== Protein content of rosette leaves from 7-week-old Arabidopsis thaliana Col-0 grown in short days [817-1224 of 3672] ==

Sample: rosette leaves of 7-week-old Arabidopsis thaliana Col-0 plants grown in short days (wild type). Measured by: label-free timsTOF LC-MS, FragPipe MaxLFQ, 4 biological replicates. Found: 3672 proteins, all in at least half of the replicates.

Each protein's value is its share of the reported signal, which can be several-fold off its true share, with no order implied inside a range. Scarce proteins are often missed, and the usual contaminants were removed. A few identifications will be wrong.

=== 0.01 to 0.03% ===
- AAE15, Long-chain-fatty-acid--[acyl-carrier-protein] ligase AEE15, chloroplastic [Q8W471]
- ABCB28, ABC transporter B family member 28 [Q8LPQ6]
- ABCF4, ABC transporter F family member 4 [Q9M1H3]
- accD, Acetyl-coenzyme A carboxylase carboxyl transferase subunit beta, chloroplastic [P56765]
- ACP1, Acyl carrier protein 1, chloroplastic [P11829]
- ACR12, ACT domain-containing protein ACR12 [Q9LZ23]
- AED1, Aspartyl protease AED1 [Q9LEW3]
- AED3, Aspartyl protease AED3 [O04496]
- AIG2LB, AIG2-like protein B [Q9FIX1]
- AIM1, Peroxisomal fatty acid beta-oxidation multifunctional protein AIM1 [Q9ZPI6]
- AIP1-2, Actin-interacting protein 1-2 [Q9LV35]
- AKR4C8, Aldo-keto reductase family 4 member C8 [O80944]
- ALDH10A8, Aminoaldehyde dehydrogenase ALDH10A8, chloroplastic [Q9S795]
- ALDH12A1, Delta-1-pyrroline-5-carboxylate dehydrogenase 12A1, mitochondrial [Q8VZC3]
- ALDH6B2, Methylmalonate-semialdehyde dehydrogenase [acylating], mitochondrial [Q0WM29]
- ALDH7B4, Aldehyde dehydrogenase family 7 member B4 [Q9SYG7]
- AMI1, Amidase 1 [Q9FR37]
- AMY3, Alpha-amylase 3, chloroplastic [Q94A41]
- APF1, Aspartyl protease family protein 1 [Q8VYV9]
- ARP1, Large ribosomal subunit protein uL3z [P17094]
- ASD1, Alpha-L-arabinofuranosidase 1 [Q9SG80]
- ASP1, Aspartate aminotransferase, mitochondrial [P46643]
- ASP2, Aspartate aminotransferase, cytoplasmic isozyme 1 [P46645]
- AT14A [AT3G28290.1]
- At1g01800, NAD(P)-binding Rossmann-fold superfamily protein [AT1G01800]
- At1g02475, Polyketide cyclase/dehydrase and lipid transport superfamily protein [AT1G02475]
- At1g08880, Probable histone H2AXa [O04848]
- At1g11930, Pyridoxal phosphate homeostasis protein [AT1G11930]
- At1g14060, (thale cress) hypothetical protein [AT1G14060]
- At1g21065, Uncharacterized protein At1g21065 [AT1G21065]
- At1g21350, At1g21350 [AT1G21350]
- At1g21440, At1g21440 [AT1G21440]
- At1g21500, (thale cress) hypothetical protein [AT1G21500]
- At1g21670, (thale cress) hypothetical protein [AT1G21670]
- At1g43560, Thioredoxin Y2, chloroplastic [Q8L7S9]
- At1g49975, AT1G49975 protein [AT1G49975]
- At1g51650, ATP synthase subunit epsilon, mitochondrial [Q96253]
- At1g55160, WAS/WASL-interacting family protein [AT1G55160]
- At1g57770, FAD/NAD(P)-binding oxidoreductase family protein [AT1G57770]
- At1g58270, Expressed protein [AT1G58270]
- At1g62780, Dimethylallyl, adenosine tRNA methylthiotransferase [AT1G62780]
- At1g66850, Bifunctional inhibitor/plant lipid transfer protein/seed storage helical domain-containing protein [AT1G66850]
- At2g03420, Uncharacterized protein At2g03420 [AT2G03420]
- At2g14610, Pathogenesis-related protein 1 [P33154]
- At2g17695, UPF0548 protein At2g17695 [Q8GXB1]
- At2g17972, Expressed protein [AT2G17972]
- At2g24420, AT2G24420 protein [AT2G24420]
- At2g25970, K Homology domain-containing protein [AT2G25970]
- At2g33220, NADH dehydrogenase [ubiquinone] 1 alpha subcomplex subunit 13-B [O49313]
- At2g35010, Thioredoxin O1, mitochondrial [O64764]
- At2g35040, MGS-like domain-containing protein [AT2G35040]
- At2g35810, Ureidoglycolate hydrolase [AT2G35810]
- At2g37500, Arginine biosynthesis bifunctional protein ArgJ, chloroplastic [Q9ZUR7]
- At2g40600, Appr-1-p processing enzyme family protein [AT2G40600]
- AT2S2, 2S seed storage protein 2 [P15458]
- AT2S3, 2S seed storage protein 3 [P15459]
- At3g07850, Exopolygalacturonase clone GBGA483 [P49063]
- At3g08030, Uncharacterized protein At3g08030 [AT3G08030]
- At3g09580, (thale cress) hypothetical protein [AT3G09580]
- At3g13860, Chaperonin CPN60-like 2, mitochondrial [Q93ZM7]
- At3g20820, Leucine-rich repeat-containing N-terminal plant-type domain-containing protein [AT3G20820]
- At3g26720, Alpha-mannosidase At3g26720 [P94078]
- At3g28270, UPF0496 protein At3g28270 [Q9LHD9]
- At3g44620, acid phosphatase [AT3G44620]
- At3g49470, Nascent polypeptide-associated complex subunit alpha-like protein 2 [Q94JX9]
- At3g53970, Probable proteasome inhibitor [Q9M330]
- At3g54400, Peptidase A1 domain-containing protein [AT3G54400]
- At3g58140, Phenylalanine--tRNA ligase, chloroplastic/mitochondrial [Q94K73]
- At3g59570, Ypt/Rab-GAP domain of gyp1p superfamily protein [AT3G59570]
- At4g02580, NADH dehydrogenase [ubiquinone] flavoprotein 2, mitochondrial [O22769]
- At4g09040, Uncharacterized protein AT4g09040 [AT4G09040]
- At4g13200, Uncharacterized protein At4g13200, chloroplastic [Q8LDV3]
- At4g13500, At4g13500 [AT4G13500]
- At4g17560, Large ribosomal subunit protein bL19cz [Q8W463]
- At4g17830, Acetylornithine deacetylase [Q9C5C4]
- At4g18810, NAD(P)-binding Rossmann-fold superfamily protein [AT4G18810]
- At4g19880, Uncharacterized protein At4g19880 [AT4G19880]
- At4g21580, Enoyl reductase (ER) domain-containing protein [AT4G21580]
- At4g24930, Thylakoid lumenal 17.9 kDa protein, chloroplastic [Q9SW33]
- At4g26910, Dihydrolipoyllysine-residue succinyltransferase component of 2-oxoglutarate dehydrogenase complex 2, mitochondrial [Q8H107]
- At4g29680, Alkaline-phosphatase-like family protein [AT4G29680]
- At4g32590, 2Fe-2S ferredoxin-type domain-containing protein [AT4G32590]
- At4g36195, Prolyl carboxypeptidase like protein [AT4G36195]
- At4g36750, Probable NAD(P)H dehydrogenase (quinone) FQR1-like 2 [O23207]
- At4g39970, Haloacid dehalogenase-like hydrolase domain-containing protein At4g39970 [Q680K2]
- At5g01750, Protein LURP-one-related 15 [Q9LZX1]
- At5g07360, Amidase family protein [AT5G07360]
- At5g08530, NADH dehydrogenase [ubiquinone] flavoprotein 1, mitochondrial [Q9FNN5]
- At5g11420, BIIDXI-like protein At5g11420 [Q9LYE7]
- At5g17530, phosphoglucomutase (alpha-D-glucose-1,6-bisphosphate-dependent) [AT5G17530]
- At5g19240, Uncharacterized GPI-anchored protein At5g19240 [Q84VZ5]
- At5g19860, Uncharacterized protein [AT5G19860]
- At5g22580, Stress-response A/B barrel domain-containing protein At5g22580 [Q9FK81]
- At5g24165, (thale cress) hypothetical protein [AT5G24165]
- At5g24490, 30S ribosomal protein [AT5G24490]
- At5g25940, Nodulin-like protein [AT5G25940]
- At5g27670, Probable histone H2A.5 [Q94F49]
- At5g43830, DUF3700 domain-containing protein [AT5G43830]
- At5g45170, Haloacid dehalogenase-like hydrolase (HAD) superfamily protein [AT5G45170]
- At5g47890, NADH dehydrogenase [ubiquinone] 1 alpha subcomplex subunit 2 [Q9FIJ2]
- At5g48480, Uncharacterized protein At5g48480 [Q9LV66]
- At5g51010, Rubredoxin-like superfamily protein [AT5G51010]
- At5g52970, Thylakoid lumenal 15.0 kDa protein 2, chloroplastic [Q9LVV5]
- At5g53140, Probable protein phosphatase 2C 76 [Q94AT1]
- AT5G57170, MIF/D-DT-like 1
- At5g58770, Dehydrodolichyl diphosphate synthase 2 [Q56Y11]
- At5g64250, Uncharacterized protein [AT5G64250]
- At5g66720, Probable protein phosphatase 2C 80 [Q9LVQ8]
- AtCGLD11, CONSERVED IN THE GREEN LINEAGE AND DIATOMS 11, biogenesis factors required for ATP synthase 3 [AT2G21385]
- ATHX, Thioredoxin X, chloroplastic [Q8LD49]
- AtNPC1-2, Niemann-Pick disease type C1-2 [AT4G38350.1]
- ATS1, Glycerol-3-phosphate acyltransferase, chloroplastic [Q43307]
- ATSEH, soluble epoxide hydrolase [AT2G26740.1]
- BCAT3, Branched-chain-amino-acid aminotransferase 3, chloroplastic [Q9M401]
- BGLU44, Beta-glucosidase 44 [Q9LV33]
- BOLA4, Protein BOLA4, chloroplastic/mitochondrial [Q9LF68]
- BPA1, Binding partner of ACD11 1 [Q9LFD5]
- BSL1, Serine/threonine-protein phosphatase BSL1 [Q8L7U5]
- BTR1, Protein BTR1 [Q9LZ82]
- CAD5, Cinnamyl alcohol dehydrogenase 5 [O49482]
- CAD7, Cinnamyl alcohol dehydrogenase 7 [Q02971]
- CAX1, Vacuolar cation/proton exchanger 1 [Q39253]
- CBR2, NADH-cytochrome b5 reductase-like protein [P83291]
- CBSX1, CBS domain-containing protein CBSX1, chloroplastic [O23193]
- CCT1, T-complex protein 1 subunit alpha [P28769]
- CCT3, T-complex protein 1 subunit gamma [Q84WV1]
- CHL, Chloroplastic lipocalin [Q9STS7]
- CHLG, Chlorophyll synthase, chloroplastic [Q38833]
- CHLM, Magnesium protoporphyrin IX methyltransferase, chloroplastic [Q9SW18]
- CJD1, Protein CHLOROPLAST J-LIKE DOMAIN 1, chloroplastic [Q93WG3]
- CLB, Calcium-dependent lipid-binding protein [Q9LEX1]
- CLPB3, Chaperone protein ClpB3, chloroplastic [Q9LF37]
- CLPD, Chaperone protein ClpD, chloroplastic [P42762]
- clpP1, Chloroplastic ATP-dependent Clp protease proteolytic subunit 1 [P56772]
- CLPP2, ATP-dependent Clp protease proteolytic subunit 2, mitochondrial [Q9FN42]
- CLPP3, ATP-dependent Clp protease proteolytic subunit 3, chloroplastic [Q9SXJ6]
- CML13, Probable calcium-binding protein CML13 [Q94AZ4]
- CML27, Probable calcium-binding protein CML27 [Q9LE22]
- COPT5, Copper transporter 5 [Q93VM8]
- CPN10, 10 kDa chaperonin, mitochondrial [P34893]
- CRB, 12S seed storage protein CRB [P15456]
- CRK9, Putative cysteine-rich receptor-like protein kinase 9 [O65469]
- CRR9, CHLORORESPIRATORY REDUCTION 9 [AT4G21445.1]
- CRRSP55, Cysteine-rich repeat secretory protein 55 [Q9LV60]
- CRWN3, Protein CROWDED NUCLEI 3 [Q9CA42]
- CSD1, Superoxide dismutase [Cu-Zn] 1 [P24704]
- CSY3, Citrate synthase 3, peroxisomal [Q9SJH7]
- CTF2A [AT2G35660.1]
- CTI1, Carboxyltransferase Interactor1 [AT1G42960]
- CXE12, Probable carboxylesterase 12 [Q9SMN0]
- CYC1-2, Cytochrome c1 2, heme protein, mitochondrial [Q9FKS5]
- CYCLASE1, Cyclase-like protein 1 [Q93V74]
- CYN, Cyanate hydratase [O22683]
- CYP19-3, Peptidyl-prolyl cis-trans isomerase CYP19-3 [Q38867]
- CYP19-4, Peptidyl-prolyl cis-trans isomerase CYP19-4 [Q8LDP4]
- DAAT, D-amino-acid transaminase, chloroplastic [Q8L493]
- DAPF, Diaminopimelate epimerase, chloroplastic [Q9LFG2]
- DEGP2, Protease Do-like 2, chloroplastic [O82261]
- DHAD, Dihydroxy-acid dehydratase, chloroplastic [Q9LIR4]
- DIT2-1, Dicarboxylate transporter 2.1, chloroplastic [Q9FMF7]
- DJ1F, DJ-1 protein homolog F [Q9M1G8]
- DJA7, DNA J protein A7 [AT1G80030]
- DSP4, Phosphoglucan phosphatase DSP4, chloroplastic [Q9FEB5]
- DTC, Mitochondrial dicarboxylate/tricarboxylate transporter DTC [Q9C5M0]
- E1 ALPHA, Pyruvate dehydrogenase E1 component subunit alpha-1, mitochondrial [P52901]
- EMB1144, Chorismate synthase, chloroplastic [P57720]
- EMB1467, NADH dehydrogenase [ubiquinone] iron-sulfur protein 1, mitochondrial [Q9FGI6]
- emb2004, embryo defective 2004 [AT1G10510]
- EMB3147, EMBRYO DEFECTIVE 3147, malonyl CoA-ACP malonyltransferase [AT2G30200.1]
- EngD-2 [AT1G56050.1]
- FAMT, Farnesoic acid carboxyl-O-methyltransferase [Q9FYC4]
- FAX3, Protein FATTY ACID EXPORT 3, chloroplastic [Q9ZVH7]
- FKBP16-1, Peptidyl-prolyl cis-trans isomerase FKBP16-1, chloroplastic [Q944B0]
- FKBP17-2, Peptidyl-prolyl cis-trans isomerase FKBP17-2, chloroplastic [Q9LDY5]
- FKBP19, Peptidyl-prolyl cis-trans isomerase FKBP19, chloroplastic [Q9LYR5]
- FKBP62, Peptidyl-prolyl cis-trans isomerase FKBP62 [Q38931]
- FLA16, Fasciclin-like arabinogalactan protein 16 [Q8RWC5]
- FLU, Protein FLUORESCENT IN BLUE LIGHT, chloroplastic [Q940U6]
- FTSH6, ATP-dependent zinc metalloprotease FTSH 6, chloroplastic [Q1PDW5]
- FTSZ2-1, Cell division protein FtsZ homolog 2-1, chloroplastic [O82533]
- GAMMACA1, Gamma carbonic anhydrase 1, mitochondrial [Q9FWR5]
- GAMMACA3, Gamma carbonic anhydrase 3, mitochondrial [Q94AU7]
- GAMMACAL2, Gamma carbonic anhydrase-like 2, mitochondrial [Q9SMN1]
- GATA, Glutamyl-tRNA(Gln) amidotransferase subunit A, chloroplastic/mitochondrial [Q9LI77]
- GC1, Epimerase family protein SDR39U1 homolog, chloroplastic [Q9SJU9]
- GDH1, Glutamate dehydrogenase 1 [Q43314]
- GEP, Probable glutamyl endopeptidase, chloroplastic [Q8VZF3]
- GLT1, Glutamate synthase 1 [NADH], chloroplastic [Q9LV03]
- GLX2-2, Hydroxyacylglutathione hydrolase cytoplasmic [O24496]
- GLXI-like, Glyoxalase I-Like [AT5G57040]
- GLYR2, Glyoxylate/succinic semialdehyde reductase 2, chloroplastic [F4I907]
- GRF8, 14-3-3-like protein G-BOX factor 14 kappa [P48348]
- GRXC4, Glutaredoxin-C4 [Q8LFQ6]
- GRXS12, Monothiol glutaredoxin-S12, chloroplastic [Q8LBS4]
- GRXS14, Monothiol glutaredoxin-S14, chloroplastic [Q84Y95]
- GRXS16, Bifunctional monothiol glutaredoxin-S16, chloroplastic [Q8H7F6]
- GSA2, Glutamate-1-semialdehyde 2,1-aminomutase 2, chloroplastic [Q42522]
- GSTL3, Glutathione S-transferase L3 [Q9LZ06]
- HACL, 2-hydroxyacyl-CoA lyase [Q9LF46]
- HCF173, Protein HIGH CHLOROPHYLL FLUORESCENCE PHENOTYPE 173, chloroplastic [Q8W4D6]
- HEMB1, Delta-aminolevulinic acid dehydratase 1, chloroplastic [Q9SFH9]
- HINT1, Adenylylsulfatase HINT1 [Q8GUN2]
- HISN8, Histidinol dehydrogenase, chloroplastic [Q9C5U8]
- HPR2, Glyoxylate/hydroxypyruvate reductase A HPR2 [Q9CA90]
- HSK, Homoserine kinase [Q8L7R2]
- HSP90-2, Heat shock protein 90-2 [P55737]
- HSP90-6, Heat shock protein 90-6, mitochondrial [F4JFN3]
- IDH6, Isocitrate dehydrogenase [NAD] catalytic subunit 6, mitochondrial [Q8LG77]
- IIL1, 3-isopropylmalate dehydratase large subunit, chloroplastic [Q94AR8]
- IMDH1, 3-isopropylmalate dehydrogenase 1, chloroplastic [Q9FMT1]
- IMPA2, Importin subunit alpha-2 [F4JL11]
- IPP1, Isopentenyl-diphosphate Delta-isomerase I, chloroplastic [Q38929]
- IPP2, Isopentenyl-diphosphate Delta-isomerase II, chloroplastic [Q42553]
- ISPE, 4-diphosphocytidyl-2-C-methyl-D-erythritol kinase, chloroplastic [O81014]
- ISPH, 4-hydroxy-3-methylbut-2-enyl diphosphate reductase, chloroplastic [Q94B35]
- KCS9, 3-ketoacyl-CoA synthase 9 [Q9SIX1]
- KEA1, K(+) efflux antiporter 1, chloroplastic [Q9ZTZ7]
- KJC1, KONJAC 1 [AT1G74910.1]
- KPNB1, Importin subunit beta-1 [Q9FJD4]
- LACS4, Long chain acyl-CoA synthetase 4 [Q9T0A0]
- LEA14, Probable desiccation-related protein LEA14 [O03983]
- LLP, Lectin-like protein [Q9LZF5]
- LPA3, Protein LPA3 [Q8H0W0]
- LQY1, Protein disulfide-isomerase LQY1, chloroplastic [Q8GSJ6]
- LTA2, Dihydrolipoyllysine-residue acetyltransferase component 4 of pyruvate dehydrogenase complex, chloroplastic [Q9SQI8]
- LTA3, Dihydrolipoyllysine-residue acetyltransferase component 1 of pyruvate dehydrogenase complex, mitochondrial [Q0WQF7]
- LYM2, LysM domain-containing GPI-anchored protein 2 [O23006]
- MAM1, Methylthioalkylmalate synthase 1, chloroplastic [Q9FG67]
- MBD10, Methyl-CpG-binding domain-containing protein 10 [Q9XI36]
- MFP1, MAR-binding filament-like protein 1 [Q9LW85]
- MS2, 5-methyltetrahydropteroyltriglutamate--homocysteine methyltransferase 2 [Q9SRV5]
- NAD-ME1, NAD-dependent malic enzyme 1, mitochondrial [Q9SIU0]
- NAD-ME2, NAD-dependent malic enzyme 2, mitochondrial [Q8L7K9]
- ndhH, NAD(P)H-quinone oxidoreductase subunit H, chloroplastic [P56753]
- ndhN, NAD(P)H-quinone oxidoreductase subunit N, chloroplastic [Q9LVM2]
- ndhO, NAD(P)H-quinone oxidoreductase subunit O, chloroplastic [Q9S829]
- ndhU, NAD(P)H-quinone oxidoreductase subunit U, chloroplastic [Q84VQ4]
- NIA2, Nitrate reductase [NADH] 2 [P11035]
- NIT2, Nitrilase 2 [P32962]
- NLP3, Omega-amidase, chloroplastic [Q8RUF8]
- NMT2, Phosphoethanolamine N-methyltransferase 2 [Q944H0]
- NTF2A, Nuclear transport factor 2A [Q9FZK4]
- NTR2, Thioredoxin reductase 2 [Q39242]
- NTRC, NADPH-dependent thioredoxin reductase 3 [O22229]
- NUDT7, Nudix hydrolase 7 [Q9SU14]
- OASC, Cysteine synthase, mitochondrial [Q43725]
- OEP161, Outer envelope pore protein 16-1, chloroplastic [Q9ZV24]
- OHP1, Light-harvesting complex-like protein OHP1, chloroplastic [O81208]
- OPR3, 12-oxophytodienoate reductase 3 [Q9FUP0]
- OVA4, Tryptophan--tRNA ligase, chloroplastic/mitochondrial [Q8RXE9]
- PAA1, Proteasome subunit alpha type-6-A [O81146]
- PAC1, Proteasome subunit alpha type-4-A [O81148]
- PAD1, Proteasome subunit alpha type-7-A [P30186]
- PAE7, Pectin acetylesterase 7 [Q940J8]
- PAF1, Proteasome subunit alpha type-1-A [P34066]
- PAO, Pheophorbide a oxygenase, chloroplastic [Q9FYC2]
- PAP13, Probable plastid-lipid-associated protein 13, chloroplastic [Q8S9M1]
- PATL3, Patellin-3 [Q56Z59]
- PATL4, Patellin-4 [Q94C59]
- PBA1, Proteasome subunit beta type-6 [Q8LD27]
- PBB1, Proteasome subunit beta type-7-A [O23710]
- PBG1, Proteasome subunit beta type-4 [Q7DLR9]
- PBP1, PYK10-binding protein 1 [O04314]
- PDIL1-4, Protein disulfide isomerase-like 1-4 [Q9FF55]
- PDS, 15-cis-phytoene desaturase, chloroplastic/chromoplastic [Q07356]
- PER12, Peroxidase 12 [Q96520]
- PGD1, 6-phosphogluconate dehydrogenase, decarboxylating 1, chloroplastic [Q9SH69]
- PGD2, 6-phosphogluconate dehydrogenase, decarboxylating 2 [Q9FWA3]
- PGD3, 6-phosphogluconate dehydrogenase, decarboxylating 3, chloroplastic [Q9FFR3]
- PGDH3, D-3-phosphoglycerate dehydrogenase 3, chloroplastic [Q9LT69]
- PGI1, Glucose-6-phosphate isomerase 1, chloroplastic [Q8H103]
- PGRL1B, PGR5-like protein 1B, chloroplastic [Q8GYC7]
- PHB1, Prohibitin-1, mitochondrial [O49460]
- PHB2, Prohibitin-2, mitochondrial [Q9ZNT7]
- PHOT2, Phototropin-2 [P93025]
- PHS2, Alpha-glucan phosphorylase 2, cytosolic [Q9SD76]
- PIN1, Peptidyl-prolyl cis-trans isomerase Pin1 [Q9SL42]
- PIP2-6, Probable aquaporin PIP2-6 [Q9ZV07]
- PLDALPHA1, Phospholipase D alpha 1 [Q38882]
- PMDH1, Malate dehydrogenase 1, peroxisomal [O82399]
- PNSB1, Photosynthetic NDH subunit of subcomplex B 1, chloroplastic [Q9S9N6]
- PNSB3, Photosynthetic NDH subunit of subcomplex B 3, chloroplastic [Q9LU21]
- PNSB4, Photosynthetic NDH subunit of subcomplex B 4, chloroplastic [Q8RXS1]
- PNSB5, Photosynthetic NDH subunit of subcomplex B 5, chloroplastic [Q9FG89]
- PNSL1, Photosynthetic NDH subunit of lumenal location 1, chloroplastic [O80634]
- PNSL2, Photosynthetic NDH subunit of lumenal location 2, chloroplastic [Q9XI73]
- PP2A1, Protein PHLOEM PROTEIN 2-LIKE A1 [O81865]
- PPA2, Soluble inorganic pyrophosphatase 2 [P21216]
- PPC3-1.2, Probable protein phosphatase 2C 20 [Q9SIU8]
- PPD1, PsbP domain-containing protein 1, chloroplastic [O23403]
- PPD3, PsbP domain-containing protein 3, chloroplastic [Q9S720]
- PPOX1, Protoporphyrinogen oxidase 1, chloroplastic [P55826]
- PSAT1, Phosphoserine aminotransferase 1, chloroplastic [Q96255]
- PXM16, Insulin-degrading enzyme-like 1, peroxisomal [O22941]
- PYRB, Aspartate carbamoyltransferase, chloroplastic [P49077]
- QCR9, Cytochrome b-c1 complex subunit 9, mitochondrial [Q9LXJ2]
- RABA4B, Ras-related protein RABA4b [Q9SMQ6]
- RABB1B, Ras-related protein RABB1b [Q38922]
- RABE1C, Ras-related protein RABE1c [P28186]
- RABG3F, Ras-related protein RABG3f [Q9LS94]
- RAD23C, Ubiquitin receptor RAD23c [Q84L31]
- RBB1, Regulator of bulb biogenesis1 [AT5G40450]
- RBG8, Glycine-rich RNA-binding protein 8 [Q03251]
- RBL15, Rhomboid-like protein 15 [Q8LB17]
- RBSK, Ribokinase [A1A6H3]
- RD2, RESPONSIVE TO DESICCATION 2 [AT2G21620]
- RER4, Protein RETICULATA-RELATED 4, chloroplastic [Q94CJ5]
- RFNR1, Ferredoxin--NADP reductase, root isozyme 1, chloroplastic [Q9M0V6]
- RFNR2, Ferredoxin--NADP reductase, root isozyme 2, chloroplastic [Q9S9P8]
- RIBA3, Monofunctional riboflavin biosynthesis protein RIBA 3, chloroplastic [Q9FN89]
- RIQ1 [AT5G08050.1]
- ROQH, Relaxation of qH [AT4G31530]
- RPL10AB, Large ribosomal subunit protein uL1y [P59230]
- RPL13AB, Large ribosomal subunit protein uL13y [Q9LRX8]
- RPL15A, Large ribosomal subunit protein eL15z [O23515]
- RPL17A, Large ribosomal subunit protein uL22z [Q93VI3]
- RPL18, Large ribosomal subunit protein uL18c [Q9SX68]
- RPL19A, Large ribosomal subunit protein eL19x [Q9SRX2]
- RPL21E, Large ribosomal subunit protein eL21x/eL21w [Q9FDZ9]
- rpl22, Large ribosomal subunit protein uL22c [P56795]
- RPL22B, Large ribosomal subunit protein eL22z [Q9M9W1]
- RPL24, Large ribosomal subunit protein uL24c [P92959]
- RPL26A, Large ribosomal subunit protein uL24z [P51414]
- RPL27AB, Large ribosomal subunit protein uL15y [Q9LR33]
- RPL30B, Large ribosomal subunit protein eL30y [Q8VZ19]
- RPL31C, Large ribosomal subunit protein eL31x [P51420]
- RPL34B, Large ribosomal subunit protein eL34y [Q9FE65]
- RPL35, Large ribosomal subunit protein bL35c [Q8VZ55]
- RPL35AB, Large ribosomal subunit protein eL33z [Q9FZH0]
- RPL37AC, Large ribosomal subunit protein eL43y [Q8RXU5]
- RPL38A, Large ribosomal subunit protein eL38z/eL38y [O22860]
- RPL4D, Large ribosomal subunit protein uL4y [P49691]
- RPL6A, Large ribosomal subunit protein eL6z [Q9FZ76]
- RPL7AB, Large ribosomal subunit protein eL8y [Q9LZH9]
- RPL7C, Large ribosomal subunit protein uL30x [P60039]
- RPN11, 26S proteasome non-ATPase regulatory subunit 14 homolog [Q9LT08]
- RPN2, Dolichyl-diphosphooligosaccharide--protein glycosyltransferase subunit 2 [Q93Z16]
- RPN5A, 26S proteasome non-ATPase regulatory subunit 12 homolog A [Q9FIB6]
- RPN7, 26S proteasome non-ATPase regulatory subunit 6 homolog [Q93Y35]
- RPP2A, Large ribosomal subunit protein P2z [P51407]
- RPS10, Small ribosomal subunit protein uS10c [Q9LK61]
- RPS12A, Small ribosomal subunit protein eS12z [Q9S9P1]
- RPS13B, Small ribosomal subunit protein uS15y [P59224]
- RPS15A, Small ribosomal subunit protein uS19u [Q08112]
- RPS15AA, Small ribosomal subunit protein uS8z/uS8w [P42798]
- rps18, Small ribosomal subunit protein bS18c [P56807]
- RPS19C, Small ribosomal subunit protein eS19x [Q9FNP8]
- RPS24A, Small ribosomal subunit protein eS24z [Q9SS17]
- rps3, Small ribosomal subunit protein uS3c [P56798]
- RPS3AA, Small ribosomal subunit protein eS1z [Q9CAV0]
- rps4, Small ribosomal subunit protein uS4c [P56799]
- RPS4A, Small ribosomal subunit protein eS4z [Q93VH9]
- RPS6B, Small ribosomal subunit protein eS6y [P51430]
- rps7-A, Small ribosomal subunit protein uS7cz/uS7cy [P61841]
- rps8, Small ribosomal subunit protein uS8c [P56801]
- RPS9, Small ribosomal subunit protein uS9c [Q9XJ27]
- RPT4B, 26S proteasome regulatory subunit S10B homolog B [Q9MAK9]
- RTNLB1, Reticulon-like protein B1 [Q9SUR3]
- SAM1, S-adenosylmethionine synthase 1 [P23686]
- SAR1A, Small COPII coat GTPase SAR1A [O04834]
- SAR1B, Small COPII coat GTPase SAR1B [Q01474]
- SBE2.2, 1,4-alpha-glucan-branching enzyme 2-2, chloroplastic/amyloplastic [Q9LZS3]
- SBP1, Selenium-binding protein 1 [O23264]
- SBP2, Selenium-binding protein 2 [Q93WN0]
- SBT1.7, Subtilisin-like protease SBT1.7 [O65351]
- SCPL48, Serine carboxypeptidase-like 48 [Q56WF8]
- SCS-B, CALCIUM SENSOR [AT4G38810.2]
- SDH5, Succinate dehydrogenase subunit 5, mitochondrial [Q9SX77]
- SDRA, Short-chain dehydrogenase/reductase SDRA [Q9S9W2]
- SEC31B, Protein transport protein SEC31 homolog B [Q8L611]
- sks5, SKU5 similar 5 [AT1G76160]
- SKU5, Monocopper oxidase-like protein SKU5 [Q9SU40]
- SMXL6, Protein SMAX1-LIKE 6 [Q9LML2]
- SOQ1, Protein SUPPRESSOR OF QUENCHING 1, chloroplastic [Q8VZ10]
- SOT18, Cytosolic sulfotransferase 18 [Q9C9C9]
- SOX, Sulfite oxidase [Q9S850]
- SPDSYN1, Spermidine synthase 1 [Q9ZUB3]
- SPPA, Serine protease SPPA, chloroplastic [Q9C9C0]
- SRK2A, Serine/threonine-protein kinase SRK2A [P43291]
- SRK2G, Serine/threonine-protein kinase SRK2G [P43292]
- SRRP1, S1 RNA-binding ribosomal protein 1 [AT3G23700.1]
- SS1, Starch synthase 1, chloroplastic/amyloplastic [Q9FNF2]
- STN7, Serine/threonine-protein kinase STN7, chloroplastic [Q9S713]
- STR1, Thiosulfate/3-mercaptopyruvate sulfurtransferase 1, mitochondrial [O64530]
- STR11, Rhodanese-like domain-containing protein 11, chloroplastic [Q0WWT7]
- SUMO1, Small ubiquitin-related modifier 1 [P55852]
- SYP121, Syntaxin-121 [Q9ZSD4]
- SYT1, Synaptotagmin-1 [Q9SKR2]
- TATA, Sec-independent protein translocase protein TATA, chloroplastic [Q9LKU2]
- TATB, Sec-independent protein translocase protein TATB, chloroplastic [Q9XH75]
- TIC22, Protein TIC 22, chloroplastic [Q9SZB2]
- TIN1, Protein TUNICAMYCIN INDUCED 1 [Q84JN2]
- TIP1-1, Aquaporin TIP1-1 [P25818]
- TIP2-1, Aquaporin TIP2-1 [Q41951]
- TOL1, TOM1-like protein 1 [Q9LFL3]
- TPP2, Tripeptidyl-peptidase 2 [F4JVN6]
- TUBB5, Tubulin beta-5 chain [P29513]
- UEV1D, Ubiquitin-conjugating enzyme E2 variant 1D [Q9SVD7]
- UGT74B1, UDP-glycosyltransferase 74B1 [O48676]
- UXS3, UDP-glucuronic acid decarboxylase 3 [Q9FIE8]
- VAMP721, Vesicle-associated membrane protein 721 [Q9ZTW3]
- VHA-a3, V-type proton ATPase subunit a3 [Q8W4S4]
- VHA-d1, V-type proton ATPase subunit d1 [Q9LJI5]
- VHA-H, V-type proton ATPase subunit H [Q9LX65]
- VTE1, Tocopherol cyclase, chloroplastic [Q94FY7]
- VTE3, 2-methyl-6-phytyl-1,4-hydroquinone methyltransferase, chloroplastic [Q9LY74]
- XYL1, Alpha-xylosidase 1 [Q9S7Y7]
- ZEP, Zeaxanthin epoxidase, chloroplastic [Q9FGC7]